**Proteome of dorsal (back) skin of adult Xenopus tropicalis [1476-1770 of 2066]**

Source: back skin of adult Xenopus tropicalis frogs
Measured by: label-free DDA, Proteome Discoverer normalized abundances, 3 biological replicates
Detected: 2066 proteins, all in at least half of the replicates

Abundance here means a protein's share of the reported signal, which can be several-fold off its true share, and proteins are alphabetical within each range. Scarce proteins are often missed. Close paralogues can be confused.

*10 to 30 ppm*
gene	accession	protein name
A0A6I8Q6M8	A0A6I8Q6M8	NNMT/PNMT/TEMT family protein
A0A803J454	A0A803J454	Perlwapin-like
A0A803KIJ5	A0A803KIJ5	Translation initiation factor eIF-2B subunit beta
abat	A0A6I8S717	4-aminobutyrate aminotransferase, mitochondrial
acadvl	A0A803JR71	Acyl-CoA dehydrogenase very long chain
actn3	A0A6I8RRP1	Actinin alpha 3 (gene/pseudogene)
adh1b	Q5I0R0	Alcohol dehydrogenase 1B
adss1	Q6DIW6	Adenylosuccinate synthetase isozyme 1
aox1	A0A6I8S0R2	aldehyde oxidase
aqp1	Q6DJ01	Aquaporin 1 (Colton blood group)
asrgl1	A0A8J1JHM0	Isoaspartyl peptidase/L-asparaginase
atp1b1	Q5CZK9	Sodium/potassium-transporting ATPase subunit beta
atp6v1c1	Q6P4Y9	V-type proton ATPase subunit C 1
barhl2	Q5BL46	U6 snRNA-associated Sm-like protein LSm2
basp1	Q5XGB4	Brain abundant, membrane attached signal protein 1
blmh	A0A5S6NQZ1	Bleomycin hydrolase
cdc5l	F7A3D0	Cell division cycle 5 like
CLIC3	Q0IIS9	CLIC3 protein
cnot1	A0A6I8R0I0	CCR4-NOT transcription complex subunit 1
col9a2	A0JP88	LOC100036633 protein
cops5	G8JLU5	COP9 signalosome complex subunit 5
csdc2	A4IIE2	Csdc2 protein
ctbp1	A0A6I8QCJ8	C-terminal binding protein 1
ctps1	A0A6I8T052	CTP synthase
dnpep	A0A6I8SL22	Aspartyl aminopeptidase
eif1ax	Q6GLB2	Eukaryotic translation initiation factor 4C
eif4a2	A0A6I8QNF4	RNA helicase
endoul	A0A6I8R8N9	Protein endoU
eps15	F7E426	Epidermal growth factor receptor pathway substrate 15
evl	F6RBK4	Aspartate beta-hydroxylase
fkbp3	Q28IB7	peptidylprolyl isomerase
fth1.1	Q6P8C6	Ferritin
gan	Q28CU8	Giant axonal neuropathy (Gigaxonin)
gbf1	A0A8J1JVN1	Golgi-specific brefeldin A-resistance guanine nucleotide exchange factor 1 isoform X3
gla	F6VA94	Alpha-galactosidase
gmpr2	A0A6I8Q9G3	GMP reductase
gnb3	Q5XGD8	Guanine nucleotide binding protein, beta 3
h2ax.2	Q28E74	Histone H2A
homez	F7ATJ7	Solute carrier family 25 member 13
hpcal1	Q28IM6	Hippocalcin-like protein 1
hsd17b12	Q28IU1	Very-long-chain 3-oxoacyl-CoA reductase
idh3b	B0BM21	Isocitrate dehydrogenase
lamb3	A0A6I8PQ22	Laminin subunit beta 3
larp1	A0A8J1J6V4	la-related protein 1 isoform X3
lmf2	Q0P4Y8	Lipase maturation factor 2
LOC100145246	B0JZU9	LOC100145246 protein
LOC100486968	A0A8J0R4J9	apoptosis-associated speck-like protein containing a CARD
LOC100492398	A0A8J1IQS8	loricrin isoform X5
LOC100492966	A0A8J0QWG7	A.superbus venom factor 1
LOC100496871	A0A8J0QU55	nicotinamide N-methyltransferase
LOC105945597	A0A8J1JYJ8	pregnancy zone protein
LOC105947975	A0A8J1JUZ8	inducible metalloproteinase inhibitor protein-like
LOC116406435	A0A6I8RG48	Aldo-keto reductase family 1 member C15-like
mccc1	Q6DIZ7	Methylcrotonoyl-Coenzyme A carboxylase 1 (Alpha)
mydgf	A0A6I8PUU6	Myeloid-derived growth factor
nagk	A0A8J0QPQ9	N-acetyl-D-glucosamine kinase
nampt	A0A6I8QYC2	Nicotinamide phosphoribosyltransferase
ndufs2	A0A6I8PSA7	NADH dehydrogenase [ubiquinone] iron-sulfur protein 2, mitochondrial
nenf	A0A8J0SP15	neudesin isoform X1
ngfr	A0A803JH88	Nerve growth factor receptor
nmt1	A0A6I8RJ32	Glycylpeptide N-tetradecanoyltransferase
nono	A0A803JCL3	Non-POU domain-containing, octamer-binding
nploc4	A0A6I8S174	NPL4 homolog, ubiquitin recognition factor
pafah1b1	A0A6I8R3F2	Lissencephaly-1 homolog
pcbd1	Q640A1	4a-hydroxytetrahydrobiopterin dehydratase
pfdn1	A0A8J0QNX8	prefoldin subunit 1
pfdn2	B1H3F2	LOC100145615 protein
polr2e	A0A6I8R2A2	DNA-directed RNA polymerase II subunit E
prps2	Q5XGI0	Ribose-phosphate pyrophosphokinase 2
prxl2b	A0A6I8PUD9	Prostamide/prostaglandin F synthase
puf60	F7BLC7	Poly(U) binding splicing factor 60KDa
rab27b	F6X4D0	small monomeric GTPase
rab5a	Q66JD2	RAB5A, member RAS oncogene family
rap2a	Q28GA4	small monomeric GTPase
rpia	A0A6I8RPG6	ribose-5-phosphate isomerase
rpl37a	Q6AZL0	60S ribosomal protein L37a
rps6ka3	A0A6I8S147	Ribosomal protein S6 kinase
sec24a	A0A6I8R9W2	SEC24 homolog A, COPII coat complex component
sec24d	A0A7D9NJM5	SEC24 homolog D, COPII coat complex component
shmt1	A0A6I8R8R1	Serine hydroxymethyltransferase
snrpg	F7DH96	Small nuclear ribonucleoprotein G
srsf2	Q6P366	Serine/arginine-rich splicing factor 2
srsf9	A0A803KIE9	Serine/arginine-rich-splicing factor 9
stx7	A0A6I8PJE3	Syntaxin-7
stxbp3	Q28E93	Syntaxin-binding protein 3
tardbp	Q28F51	TAR DNA-binding protein 43
tbcb	F7BMV7	Tubulin-folding cofactor B
tns1	A0A803JR16	Tensin 1
tubb1	A0A803KC07	Tubulin beta chain
twf2	Q0VFJ9	Twf2 protein
uap1l1	B7ZUA4	UDP-N-acteylglucosamine pyrophosphorylase 1-like 1
uchl1	A0A6I8PPX4	Ubiquitin carboxyl-terminal hydrolase
ufl1	A0A6I8RCL4	E3 UFM1-protein ligase 1
vnn2	Q5M8L7	Vanin 1, gene 2
vps26a	A0A6I8RJP3	Vacuolar protein sorting-associated protein 26A
wasf2	A0A6I8PXF9	Wiskott-Aldrich syndrome protein family member
XENTR_v90030279mg	A0A1B8XX50	Liprin-beta-1
zmpste24	Q28J55	CAAX prenyl protease
znf185	A0A8J1IRT9	zinc finger protein 185 isoform X10
znf608	F6VGY7	U6 snRNA-associated Sm-like protein LSm8

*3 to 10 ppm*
gene	accession	protein
A0A803K4F7	A0A803K4F7	peptidylprolyl isomerase
aass	Q5I0C2	Alpha-aminoadipic semialdehyde synthase, mitochondrial
abhd10	A0A803K0Z5	Abhydrolase domain-containing 10
abi1	A0A6I8QBF8	Abl interactor 1
acads	F7CCV2	Acyl-CoA dehydrogenase short chain
adar	A0A8J1IQ55	double-stranded RNA-specific adenosine deaminase isoform X3
adsl	Q6GLC2	Adenylosuccinate lyase
aldh3b2	B1WBI3	Aldehyde dehydrogenase
angpt4.2	Q28F86	ADP-ribosylation factor-like 10B
ap3m2	Q28IJ4	AP-3 complex subunit mu-2
apex1	A0A803JZR4	DNA-(apurinic or apyrimidinic site) endonuclease
apoc2	A0A1B8XUI9	Apolipoprotein C-II
arl3	A0A6I8SQS8	ADP ribosylation factor-like GTPase 3
asah1	A0A8J0QX96	ceramidase
atp13a1	F7CT99	ATPase type 13A1
atp2a2	A0A8J1ISI4	Calcium-transporting ATPase
atp6v1c2	F6YL50	V-type proton ATPase subunit C
atp6v1f	Q6DIZ5	V-type proton ATPase subunit F
b2m	A0A6I8PKK9	Beta-2-microglobulin
bcl2l13	A0A803J6Q3	bcl-2-like protein 13
c1qtnf3	A0A8J1IYD0	complement C1q tumor necrosis factor-related protein 3 isoform X2
c5	A0A8J0QGT7	complement C5 precursor
cab39	A0A6I8RGL0	Calcium-binding protein 39
cadm1	Q6NVN2	Endoplasmic reticulum lectin 1
cars1	F7AEQ4	cysteine--tRNA ligase
casp7	F7E6A3	Caspase 7
cbr1.3	B0BMA7	carbonyl reductase (NADPH)
cd151	A0A803KG14	CD151 molecule (Raph blood group)
cfi	A0A6I8PWU8	Complement factor I
ciapin1	A0A4X2QAM6	Anamorsin
cib3	A0A7D9NLD9	Amine oxidase
cnmd	A0A6I8R0L6	Chondromodulin
cnn3	A0A803KKP8	Calponin
col18a1	Q6DFR4	Col18a1-prov protein
col4a6	A0A6I8RXV9	Collagen, type IV, alpha 6
cops3	Q28IV6	COP9 signalosome complex subunit 3
coq9	Q5RJV0	Ubiquinone biosynthesis protein COQ9, mitochondrial
cpt1al	A0A6I8R9P5	carnitine O-palmitoyltransferase
crata	A0A6I8QET9	Carnitine O-acetyltransferase a
crkl	Q6P8B4	V-crk sarcoma virus CT10 oncogene homolog-like
crybg1	A0A803K060	Crystallin beta-gamma domain-containing 1
csf1	Q6P365	Serine/threonine-protein phosphatase
csnk1d	F7CTU3	Casein kinase I isoform delta
csnk2b	A0A6I8PKA9	Casein kinase II subunit beta
cul3	A4IHP4	Cullin-3
cyct	Q6PBF4	Cytochrome c, testis-specific
cyrib	Q6GLA9	CYFIP-related Rac1 interactor B
dars1	A0A803KHA2	Aspartate--tRNA ligase, cytoplasmic
dctn3	A4IIY6	LOC100125086 protein
ddx42	F6X659	RNA helicase
ddx5	F6VZH2	Probable ATP-dependent RNA helicase DDX5
dek	Q68F75	DEK proto-oncogene
diaph1	A0A8J1JDD4	protein diaphanous homolog 1 isoform X3
dnajb11	F6UJE7	dnaJ homolog subfamily B member 11
dnajc12	A0A6I8RNZ7	DnaJ heat shock protein family (Hsp40) member C12
dnase1l2	A0A6I8PQ48	Deoxyribonuclease
eef1e1	A9JSA9	Eef1e1 protein
eif4e3	A0A803JWD2	Eukaryotic translation initiation factor 4E type 3
emilin3	A0A6I8QBP2	EMILIN-3
eml4	A0A6I8PZT1	Echinoderm microtubule-associated protein-like 4
ephx1	F7E9M3	Epoxide hydrolase
epx	A0A8J0QNI7	myeloperoxidase
esyt1	A0A6I8Q826	Extended synaptotagmin-like protein 1
etfdh	A0A6I8R1S5	Electron transfer flavoprotein-ubiquinone oxidoreductase
fam114a2	A0A8J0QG86	protein FAM114A2
farsa	A0A8J0SC96	phenylalanine--tRNA ligase
fn1	A0A6I8SIQ2	Fibronectin
gaa	A0A8J1J0I5	lysosomal alpha-glucosidase isoform X1
gbp3	A0A8J0QQM3	guanylate-binding protein 1
ggcx	A0A6I8S3R9	Vitamin K-dependent gamma-carboxylase
glrx	Q28I60	Glutaredoxin
glrx3	A0A6I8QAL8	Glutaredoxin-3
glrx5	Q6DJ11	Glutaredoxin 5
gng5	F7A9A9	Di-N-acetylchitobiase
golga2	A0A6I8S016	Golgin A2
grb2	Q66II3	Growth factor receptor-bound protein 2
gusb	A0A6I8QND4	Glucuronidase beta
h1-1	A0A8J0PIA9	H1.10 linker histone
hes4	A0A5S6K3W3	Fatty acid synthase
hip1r	A0A6I8PP90	Huntingtin interacting protein 1 related
hspa12a	A0A6I8RCQ0	Heat shock protein family A (Hsp70) member 12A
hspb6	F6YPL2	Heat shock protein family B (small) member 6
ighx	Q5FW04	Ighx protein
inpp5a.1	A0A8J1JSR3	inositol-polyphosphate 5-phosphatase
itga2	A0A6I8SH64	Integrin subunit alpha 2
itga7	A0A8J0S8G9	integrin alpha-7 isoform X1
klc1	A0A6I8PNY7	Kinesin light chain
lin54	A0A5S6JU75	Protein lin-54 homolog
LOC100135111	A9JRZ9	LOC100135111 protein
LOC100144965	B0BM49	LOC100144965 protein
LOC100170611	A0A6I8Q3I4	A.superbus venom factor 1
LOC100488013	A0A803KDD2	Guanylate-binding protein 2
LOC100494026	A0A803JK10	Phospholipase A2 inhibitor and Ly6/PLAUR domain-containing protein
LOC100496329	A0A803KEM0	Bifunctional protein GlmU
LOC101730404	A0A8J1JUP5	alpha-2-macroglobulin-like protein 1
LOC116406949	A0A8J1IQX1	S_100 domain-containing protein
LOC549411	A4IGX7	aminoacyl-tRNA hydrolase
LOC594886	A0A8J0QW80	nicotinamide N-methyltransferase
lrpap1	Q0IHL6	LOC100038258 protein
lrrc47	F7ELV8	LOC100145802 protein
man2b1	A0A6I8QP87	Alpha-mannosidase
mapre2	A0A8J0SFJ1	Microtubule-associated protein RP/EB family member 2
mat2a	Q66KL3	S-adenosylmethionine synthase
mccc2	Q5BKM8	methylcrotonoyl-CoA carboxylase
metap1	A0A8J0T1U8	Methionine aminopeptidase
mgp	A0A803K263	Matrix Gla protein
mhc1a	Q6XXY4	MHC class I antigen
micos13	A0A6I8Q3U0	MICOS complex subunit MIC13
mmp2	A0A6I8Q3S9	72 kDa type IV collagenase
mpo	A0A6I8S7T0	Myeloperoxidase
nasp	A0A6I8SGT2	Nuclear autoantigenic sperm protein (histone-binding)
ndufs4	A0A8J0QXH1	NADH dehydrogenase [ubiquinone] iron-sulfur protein 4, mitochondrial
ndufs8	A0A6I8SP86	NADH dehydrogenase [ubiquinone] iron-sulfur protein 8, mitochondrial
ndufv1	A0A6I8QDQ7	NADH dehydrogenase [ubiquinone] flavoprotein 1, mitochondrial
nfix	B2GUB9	Nuclear factor 1
ninj2	A0A803K4K9	Ninjurin-2
nubp2	A4QNM5	Cytosolic Fe-S cluster assembly factor nubp2
nudc	A0A803K877	Nuclear migration protein nudC
nup54	Q28DS2	Nucleoporin 54
oat.2	A0A6I8RM67	ornithine aminotransferase
omd	A0A6I8SFJ2	Osteomodulin
osbp	A0A8J1JTK2	Oxysterol-binding protein
pak2	A0A8J0QMG0	non-specific serine/threonine protein kinase
palm3	A0A803K4Y0	Paralemmin 3
papss2	A0A6I8SFF0	3'-phosphoadenosine 5'-phosphosulfate synthase 2
pcca	A0A6I8R2A7	Propionyl-CoA carboxylase alpha chain, mitochondrial
pdcd5	A0A6I8Q473	Programmed cell death 5
pfas	L7N3J6	phosphoribosylformylglycinamidine synthase
piezo1	Q66KD7	Adenine phosphoribosyltransferase
pip4k2a	A0A6I8PUP8	Phosphatidylinositol-5-phosphate 4-kinase, type II, alpha
pld3	A0A6I8RCH4	5'-3' exonuclease PLD3
ppil1	Q6DFT0	Peptidyl-prolyl cis-trans isomerase
ppp4r1	A0A8J0SQL6	serine/threonine-protein phosphatase 4 regulatory subunit 1 isoform X1
prkcsh	A8WGX5	Glucosidase 2 subunit beta
prpf8	A0A6I8SDE4	Pre-mRNA-processing factor 8
prps1	Q6P830	ribose-phosphate diphosphokinase
psmc3	Q6DIE6	26S proteasome regulatory subunit 6A
psme3	A4II64	Proteasome activator subunit 3
pxn	A0A8J1J2H6	Paxillin
rab2b	Q6GL73	Rab2b, member Ras oncogene family
rad21	A0A6I8QQJ2	RAD21 cohesin complex component
rangrf	A0A6I8QRI9	RAN guanine nucleotide release factor
rbm8a	Q28BZ1	RNA-binding protein 8A
rcc1	A0A6I8QFC1	Regulator of chromosome condensation 1
rpl36a	Q6DER8	ribosomal protein L36a
scarb2	Q28HW5	Scavenger receptor class B member 2
sec22b	F6RP23	Vesicle-trafficking protein SEC22b
sephs3	A0A8J0PMW1	selenide, water dikinase
sf3a3	F7DSS2	Splicing factor 3A subunit 3
sfxn1	A0A6I8QEV9	Sidoreflexin
slc35a4	A0A8J0QXJ6	probable UDP-sugar transporter protein SLC35A4 isoform X2
snap23	A9UL74	Synaptosomal-associated protein
sord	Q5M8L5	Sorbitol dehydrogenase
sptb	A0A6I8SUV8	Spectrin beta chain
srsf5	Q6DK94	Serine/arginine-rich splicing factor 5
srsf6	Q6NVB3	Splicing factor, arginine/serine-rich 6
ssbp1	Q08D46	Single-stranded DNA-binding protein 1, mitochondrial
stat1	F6Q0M0	Signal transducer and activator of transcription
stk26	A0A6I8SR79	Serine/threonine kinase 26
tacc2	A0A8J1JT43	transforming acidic coiled-coil-containing protein 2 isoform X1
tapbp	F7DKG3	TAP binding protein (tapasin)
tbca	A4QNK9	Tubulin-specific chaperone A
tcaf1	A0A6I8PYL8	TRPM8 channel-associated factor 2
tcn2	A9ULJ2	Tcn2 protein
thbs3	Q5M7J5	Thrombospondin 3
timm44	B1H2R9	Mitochondrial import inner membrane translocase subunit TIM44
tnnt3	A0A8J0SB80	troponin T, fast skeletal muscle isoform X27
tpp2	A0A8J0QMU4	Tripeptidyl-peptidase 2
tpr	A0A6I8SXN0	Nucleoprotein TPR
tprg1	A0A803JH50	Tumor protein p63-regulated 1
trim16	A0A803JSB8	Tripartite motif containing 16
trmt112	A0A803K9W7	Multifunctional methyltransferase subunit TRM112-like protein
trpv2	F6UY90	Transient receptor potential cation channel, subfamily V, member 2
tsg101	Q6P2Z8	Tumor susceptibility gene 101
tubb3	A0A803JB20	Tubulin beta chain
uba3	A0A6I8RB41	NEDD8-activating enzyme E1 catalytic subunit
ubb	A0A8J0SFF2	polyubiquitin-B isoform X1
ube2k	Q6GL28	E2 ubiquitin-conjugating enzyme
ubqln1	A0A8J1J7T3	ubiquilin-1 isoform X1
ubqln4	A0A6I8S3W7	Ubiquilin 4
ufm1	B3DL37	Ubiquitin-fold modifier 1
ugdh	Q6DK74	UDP-glucose 6-dehydrogenase
uox	F6T122	Uricase
usp12	Q5BJ60	Usp12 protein
vps29	Q6DEU3	Vacuolar protein sorting-associated protein 29
vwa1	F6QN03	von Willebrand factor A domain-containing protein 1
wdr77	B0BM65	LOC100144971 protein
XB5734592	A8WGW8	LOC548369 protein
XB5992952	B4F740	Provisional ortholog of ADP dependent glucokinase
XENTR_v900303562mg	A0A1B8XX23	VBS domain-containing protein
XENTR_v90030382mg	A0A1B8XX15	Sacchrp_dh_NADP domain-containing protein
xpo7	A0A6I8QVN7	Exportin 7
yes1	Q640S9	Tyrosine-protein kinase
zbtb1	F7B0D7	RNA helicase
znf326	A0A8J0SIK0	DBIRD complex subunit ZNF326 isoform X1